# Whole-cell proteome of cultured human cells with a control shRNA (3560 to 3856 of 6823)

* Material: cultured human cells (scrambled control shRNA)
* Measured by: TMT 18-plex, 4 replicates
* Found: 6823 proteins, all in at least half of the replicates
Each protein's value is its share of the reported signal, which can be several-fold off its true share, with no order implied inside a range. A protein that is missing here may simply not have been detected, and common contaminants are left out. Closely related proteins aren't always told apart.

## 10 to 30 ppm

| gene name | description |
| --- | --- |
| ABCC10 | ATP-binding cassette sub-family C member 10 |
| ADD3 | Gamma-adducin |
| AIFM2 | Ferroptosis suppressor protein 1 |
| AMPD3 | AMP deaminase 3 |
| ANK1 | Ankyrin-1 |
| ARMC9 | LisH domain-containing protein ARMC9 |
| ATG9A | Autophagy-related protein 9A |
| ATP13A3 | Polyamine-transporting ATPase 13A3 |
| BCL2L1 | Bcl-2-like protein 1 |
| BMS1 | Ribosome biogenesis protein BMS1 homolog |
| CAMK1D | Calcium/calmodulin-dependent protein kinase type 1D |
| CBL | E3 ubiquitin-protein ligase CBL |
| CCNH | Cyclin-H |
| CDR2L | Cerebellar degeneration-related protein 2-like |
| CHAMP1 | Chromosome alignment-maintaining phosphoprotein 1 |
| CHMP2B | Charged multivesicular body protein 2b |
| COG7 | Conserved oligomeric Golgi complex subunit 7 |
| COMMD9 | COMM domain-containing protein 9 |
| CTCF | Transcriptional repressor CTCF |
| CWC22 | Pre-mRNA-splicing factor CWC22 homolog |
| CYB5B | Cytochrome b5 type B |
| CYP1A1 | Cytochrome P450 1A1 |
| DCAF7 | DDB1- and CUL4-associated factor 7 |
| DHTKD1 | 2-oxoadipate dehydrogenase complex component E1 |
| DNAJB2 | DnaJ homolog subfamily B member 2 |
| DOCK1 | Dedicator of cytokinesis protein 1 |
| DOCK4 | Dedicator of cytokinesis protein 4 |
| DPH1 | 2-(3-amino-3-carboxypropyl)histidine synthase subunit 1 |
| EARS2 | Nondiscriminating glutamyl-tRNA synthetase EARS2, mitochondrial |
| EDEM3 | ER degradation-enhancing alpha-mannosidase-like protein 3 |
| EIF4E2 | Eukaryotic translation initiation factor 4E type 2 |
| ELP2 | Elongator complex protein 2 |
| EMC6 | ER membrane protein complex subunit 6 |
| EPN2 | Epsin-2 |
| ERCC6L | DNA excision repair protein ERCC-6-like |
| EXOSC3 | Exosome complex component RRP40 |
| FCHSD1 | F-BAR and double SH3 domains protein 1 |
| FRMD6 | FERM domain-containing protein 6 |
| FTO | Alpha-ketoglutarate-dependent dioxygenase FTO |
| FZD6 | Frizzled-6 |
| GCC1 | GRIP and coiled-coil domain-containing protein 1 |
| GGT1 | Glutathione hydrolase 1 proenzyme |
| GPT2 | Alanine aminotransferase 2 |
| GSTT2 | Glutathione S-transferase theta-2 |
| GTF2H1 | General transcription factor IIH subunit 1 |
| GTPBP1 | GTP-binding protein 1 |
| HEATR3 | HEAT repeat-containing protein 3 |
| HOMER3 | Homer protein homolog 3 |
| HSPB8 | Heat shock protein beta-8 |
| INPP1 | Inositol polyphosphate 1-phosphatase |
| ITPA | Inosine triphosphate pyrophosphatase |
| JUP | Junction plakoglobin |
| LEMD3 | Inner nuclear membrane protein Man1 |
| MAPKAPK5 | MAP kinase-activated protein kinase 5 |
| MED14 | Mediator of RNA polymerase II transcription subunit 14 |
| METAP1 | Methionine aminopeptidase 1 |
| MGLL | Monoglyceride lipase |
| MICU1 | Calcium uptake protein 1, mitochondrial |
| MINK1 | Misshapen-like kinase 1 |
| MIPEP | Mitochondrial intermediate peptidase |
| MORF4L1 | Mortality factor 4-like protein 1 |
| MRPL17 | Large ribosomal subunit protein bL17m |
| MRPL27 | Large ribosomal subunit protein bL27m |
| MSRA | Mitochondrial peptide methionine sulfoxide reductase |
| MT1H | Metallothionein-1H |
| MT1L | Metallothionein-1L |
| MTMR12 | Myotubularin-related protein 12 |
| MTMR6 | Phosphatidylinositol-3,5-bisphosphate 3-phosphatase MTMR6 |
| MTRES1 | Mitochondrial transcription rescue factor 1 |
| MYO5A | Unconventional myosin-Va |
| NAPB | Beta-soluble NSF attachment protein |
| NAV3 | Neuron navigator 3 |
| NEU1 | Sialidase-1 |
| NUDT1 | Oxidized purine nucleoside triphosphate hydrolase |
| NUDT19 | Acyl-coenzyme A diphosphatase NUDT19 |
| NUDT9 | ADP-ribose pyrophosphatase, mitochondrial |
| NUP107 | Nuclear pore complex protein Nup107 |
| NUP54 | Nucleoporin p54 |
| NXT1 | NTF2-related export protein 1 |
| OSBPL10 | Oxysterol-binding protein-related protein 10 |
| OXR1 | Oxidation resistance protein 1 |
| P3H2 | Prolyl 3-hydroxylase 2 |
| PGGT1B | Geranylgeranyl transferase type-1 subunit beta |
| PHF3 | PHD finger protein 3 |
| PLEKHA6 | Pleckstrin homology domain-containing family A member 6 |
| PLXNA1 | Plexin-A1 |
| POFUT2 | GDP-fucose protein O-fucosyltransferase 2 |
| POGLUT1 | Protein O-glucosyltransferase 1 |
| POLG | DNA polymerase subunit gamma-1 |
| POLR1A | DNA-directed RNA polymerase I subunit RPA1 |
| POLR2I | DNA-directed RNA polymerase II subunit RPB9 |
| PROSER2 | Proline and serine-rich protein 2 |
| PTGES | Prostaglandin E synthase |
| PTPN9 | Tyrosine-protein phosphatase non-receptor type 9 |
| RAB5IF | GEL complex subunit OPTI |
| RALBP1 | RalA-binding protein 1 |
| RASSF7 | Ras association domain-containing protein 7 |
| RIOX1 | Ribosomal oxygenase 1 |
| RNASEH2A | Ribonuclease H2 subunit A |
| ROR1 | Inactive tyrosine-protein kinase transmembrane receptor ROR1 |
| RRAGA | Ras-related GTP-binding protein A |
| RRP9 | U3 small nucleolar RNA-interacting protein 2 |
| SCAF11 | Protein SCAF11 |
| SCRN2 | Secernin-2 |
| SDR16C5 | Epidermal retinol dehydrogenase 2 |
| SH3BP4 | SH3 domain-binding protein 4 |
| SIN3A | Paired amphipathic helix protein Sin3a |
| SNRPE | Small nuclear ribonucleoprotein E |
| SNTB1 | Beta-1-syntrophin |
| SPRYD7 | SPRY domain-containing protein 7 |
| STRN4 | Striatin-4 |
| TACC2 | Transforming acidic coiled-coil-containing protein 2 |
| TBC1D10A | TBC1 domain family member 10A |
| TBC1D24 | TBC1 domain family member 24 |
| TBL3 | Transducin beta-like protein 3 |
| TGFBRAP1 | Transforming growth factor-beta receptor-associated protein 1 |
| TMEM126A | Transmembrane protein 126A |
| TMEM230 | Transmembrane protein 230 |
| TNRC6B | Trinucleotide repeat-containing gene 6B protein |
| TOM1L2 | TOM1-like protein 2 |
| TPMT | Thiopurine S-methyltransferase |
| TRRAP | Transformation/transcription domain-associated protein |
| TTC27 | Tetratricopeptide repeat protein 27 |
| UBE2S | Ubiquitin-conjugating enzyme E2 S |
| UEVLD | Ubiquitin-conjugating enzyme E2 variant 3 |
| YJU2 | Splicing factor YJU2 |
| ZDHHC6 | Palmitoyltransferase ZDHHC6 |

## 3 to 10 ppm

| symbol | protein name |
| --- | --- |
| ADAM15 | Disintegrin and metalloproteinase domain-containing protein 15 |
| AGO1 | Protein argonaute-1 |
| AGO3 | Protein argonaute-3 |
| AGRN | Agrin |
| ALDH5A1 | Succinate-semialdehyde dehydrogenase, mitochondrial |
| ARID1A | AT-rich interactive domain-containing protein 1A |
| ARMH3 | Armadillo-like helical domain-containing protein 3 |
| ATP11B | Phospholipid-transporting ATPase IF |
| AUP1 | Lipid droplet-regulating VLDL assembly factor AUP1 |
| B3GAT3 | Galactosylgalactosylxylosylprotein 3-beta-glucuronosyltransferase 3 |
| BCKDHA | 2-oxoisovalerate dehydrogenase subunit alpha, mitochondrial |
| BCL7A | B-cell CLL/lymphoma 7 protein family member A |
| BCL7B | B-cell CLL/lymphoma 7 protein family member B |
| BIRC6 | Dual E2 ubiquitin-conjugating enzyme/E3 ubiquitin-protein ligase BIRC6 |
| BLTP3B | Bridge-like lipid transfer protein family member 3B |
| BNIP2 | BCL2/adenovirus E1B 19 kDa protein-interacting protein 2 |
| C17orf75 | Protein Njmu-R1 |
| C5orf22 | UPF0489 protein C5orf22 |
| CARMIL1 | F-actin-uncapping protein LRRC16A |
| CARNMT1 | Carnosine N-methyltransferase |
| CDC42EP1 | Cdc42 effector protein 1 |
| CDC45 | Cell division control protein 45 homolog |
| CDK5RAP1 | Mitochondrial tRNA methylthiotransferase CDK5RAP1 |
| CDKAL1 | Threonylcarbamoyladenosine tRNA methylthiotransferase |
| CHPF2 | Chondroitin sulfate glucuronyltransferase |
| CIAO2A | Cytosolic iron-sulfur assembly component 2A |
| COMMD10 | COMM domain-containing protein 10 |
| COMMD6 | COMM domain-containing protein 6 |
| COX17 | Cytochrome c oxidase copper chaperone |
| CRELD2 | Protein disulfide isomerase CRELD2 |
| CRIM1 | Cysteine-rich motor neuron 1 protein |
| CRYZL1 | Quinone oxidoreductase-like protein 1 |
| CUL9 | Cullin-9 |
| CYB5R1 | NADH-cytochrome b5 reductase 1 |
| DDHD1 | Phospholipase DDHD1 |
| DDX41 | Probable ATP-dependent RNA helicase DDX41 |
| DHX40 | Probable ATP-dependent RNA helicase DHX40 |
| DKC1 | H/ACA ribonucleoprotein complex subunit DKC1 |
| DLG5 | Disks large homolog 5 |
| DMAP1 | DNA methyltransferase 1-associated protein 1 |
| DPH5 | Diphthine methyl ester synthase |
| DVL3 | Segment polarity protein dishevelled homolog DVL-3 |
| EMC10 | ER membrane protein complex subunit 10 |
| ERO1B | ERO1-like protein beta |
| FAM114A2 | Protein FAM114A2 |
| FBP1 | Fructose-1,6-bisphosphatase 1 |
| FCHO2 | F-BAR domain only protein 2 |
| FNDC3B | Fibronectin type III domain-containing protein 3B |
| GLCE | D-glucuronyl C5-epimerase |
| GLT8D1 | Glycosyltransferase 8 domain-containing protein 1 |
| GLUL | Glutamine synthetase |
| GRPEL2 | GrpE protein homolog 2, mitochondrial |
| HECTD3 | E3 ubiquitin-protein ligase HECTD3 |
| HLCS | Biotin--protein ligase |
| HMGN1 | Non-histone chromosomal protein HMG-14 |
| HMGN3 | High mobility group nucleosome-binding domain-containing protein 3 |
| IBA57 | Iron-sulfur cluster assembly factor IBA57, mitochondrial |
| IGF1R | Insulin-like growth factor 1 receptor |
| ISCA2 | Iron-sulfur cluster assembly 2 homolog, mitochondrial |
| ITGB5 | Integrin beta-5 |
| ITSN1 | Intersectin-1 |
| JPT1 | Jupiter microtubule associated homolog 1 |
| JUN | Transcription factor Jun |
| KIF13A | Kinesin-like protein KIF13A |
| KMT2B | Histone-lysine N-methyltransferase 2B |
| LPIN1 | Phosphatidate phosphatase LPIN1 |
| LPIN2 | Phosphatidate phosphatase LPIN2 |
| LZIC | Protein LZIC |
| MED18 | Mediator of RNA polymerase II transcription subunit 18 |
| MID1 | E3 ubiquitin-protein ligase Midline-1 |
| MLPH | Melanophilin |
| MON2 | Protein MON2 homolog |
| MPDU1 | Mannose-P-dolichol utilization defect 1 protein |
| MRI1 | Methylthioribose-1-phosphate isomerase |
| MRPL15 | Large ribosomal subunit protein uL15m |
| MRPL35 | Large ribosomal subunit protein bL35m |
| MRPL55 | Large ribosomal subunit protein mL55 |
| MSH3 | DNA mismatch repair protein Msh3 |
| MTFP1 | Mitochondrial fission process protein 1 |
| MTPAP | Poly(A) RNA polymerase, mitochondrial |
| MYCBP | c-Myc-binding protein |
| NCBP2 | Nuclear cap-binding protein subunit 2 |
| NCK1 | SH2/SH3 adapter protein NCK1 |
| NDUFA5 | NADH dehydrogenase [ubiquinone] 1 alpha subcomplex subunit 5 |
| NDUFAF1 | Complex I intermediate-associated protein 30, mitochondrial |
| NIPBL | Nipped-B-like protein |
| NISCH | Nischarin |
| NR2F2 | COUP transcription factor 2 |
| NUDT2 | Bis(5'-nucleosyl)-tetraphosphatase [asymmetrical] |
| OSBPL6 | Oxysterol-binding protein-related protein 6 |
| PDCL | Phosducin-like protein |
| PEG10 | Retrotransposon-derived protein PEG10 |
| PELP1 | Proline-, glutamic acid- and leucine-rich protein 1 |
| PFDN4 | Prefoldin subunit 4 |
| PFKFB4 | 6-phosphofructo-2-kinase/fructose-2,6-bisphosphatase 4 |
| PHYHD1 | Phytanoyl-CoA dioxygenase domain-containing protein 1 |
| PLCL2 | Inactive phospholipase C-like protein 2 |
| POLR2K | DNA-directed RNA polymerases I, II, and III subunit RPABC4 |
| POLR3A | DNA-directed RNA polymerase III subunit RPC1 |
| PTPRF | Receptor-type tyrosine-protein phosphatase F |
| PYM1 | Partner of Y14 and mago |
| RAB24 | Ras-related protein Rab-24 |
| RABEP2 | Rab GTPase-binding effector protein 2 |
| RACGAP1 | Rac GTPase-activating protein 1 |
| RALGAPB | Ral GTPase-activating protein subunit beta |
| RAPGEF2 | Rap guanine nucleotide exchange factor 2 |
| RBSN | Rabenosyn-5 |
| RCN3 | Reticulocalbin-3 |
| RDH13 | Retinol dehydrogenase 13 |
| RRP15 | RRP15-like protein |
| SCO2 | Protein SCO2 homolog, mitochondrial |
| SEMA4B | Semaphorin-4B |
| SHTN1 | Shootin-1 |
| SIL1 | Nucleotide exchange factor SIL1 |
| SLAIN2 | SLAIN motif-containing protein 2 |
| SLC12A4 | Solute carrier family 12 member 4 |
| SLC29A1 | Equilibrative nucleoside transporter 1 |
| SLC4A2 | Anion exchange protein 2 |
| SLC52A2 | Solute carrier family 52, riboflavin transporter, member 2 |
| SLC7A1 | High affinity cationic amino acid transporter 1 |
| SMAD5 | Mothers against decapentaplegic homolog 5 |
| SMG9 | Nonsense-mediated mRNA decay factor SMG9 |
| SNX18 | Sorting nexin-18 |
| SNX7 | Sorting nexin-7 |
| SORT1 | Sortilin |
| SP1 | Transcription factor Sp1 |
| SPAG7 | Sperm-associated antigen 7 |
| SPEN | Msx2-interacting protein |
| STEAP3 | Metalloreductase STEAP3 |
| STRIP2 | Striatin-interacting protein 2 |
| SUN1 | SUN domain-containing protein 1 |
| SYAP1 | Synapse-associated protein 1 |
| SYNE1 | Nesprin-1 |
| TAB1 | TGF-beta-activated kinase 1 and MAP3K7-binding protein 1 |
| TAP2 | Antigen peptide transporter 2 |
| TGFB1 | Transforming growth factor beta-1 proprotein |
| TGFB1I1 | Transforming growth factor beta-1-induced transcript 1 protein |
| THOC5 | THO complex subunit 5 |
| TIMM21 | Mitochondrial import inner membrane translocase subunit Tim21 |
| TLK2 | Serine/threonine-protein kinase tousled-like 2 |
| TMEM9 | Proton-transporting V-type ATPase complex assembly regulator TMEM9 |
| TOP3A | DNA topoisomerase 3-alpha |
| TRAF6 | TNF receptor-associated factor 6 |
| TRAM2 | Translocating chain-associated membrane protein 2 |
| TRIM32 | E3 ubiquitin-protein ligase TRIM32 |
| TRMT61A | tRNA (adenine(58)-N(1))-methyltransferase catalytic subunit TRMT61A |
| TSC22D1 | TSC22 domain family protein 1 |
| TSEN34 | tRNA-splicing endonuclease subunit Sen34 |
| TUT7 | Terminal uridylyltransferase 7 |
| UBA7 | Ubiquitin-like modifier-activating enzyme 7 |
| UBE2C | Ubiquitin-conjugating enzyme E2 C |
| UBE2R2 | Ubiquitin-conjugating enzyme E2 R2 |
| UBQLN4 | Ubiquilin-4 |
| UBTF | Nucleolar transcription factor 1 |
| UQCC1 | Ubiquinol-cytochrome c reductase complex assembly factor 1 |
| USP24 | Ubiquitin carboxyl-terminal hydrolase 24 |
| USP32 | Ubiquitin carboxyl-terminal hydrolase 32 |
| USP34 | Ubiquitin carboxyl-terminal hydrolase 34 |
| USP4 | Ubiquitin carboxyl-terminal hydrolase 4 |
| VAMP2 | Vesicle-associated membrane protein 2 |
| VMA21 | Vacuolar ATPase assembly integral membrane protein VMA21 |
| VPS37B | Vacuolar protein sorting-associated protein 37B |
| WDR62 | WD repeat-containing protein 62 |
| XPO4 | Exportin-4 |
| ZC3HC1 | Zinc finger C3HC-type protein 1 |
| ZFP91 | E3 ubiquitin-protein ligase ZFP91 |
| ZFYVE1 | Zinc finger FYVE domain-containing protein 1 |
| ZFYVE21 | Zinc finger FYVE domain-containing protein 21 |
| ZNF706 | Zinc finger protein 706 |
| ZNF891 | Zinc finger protein 891 |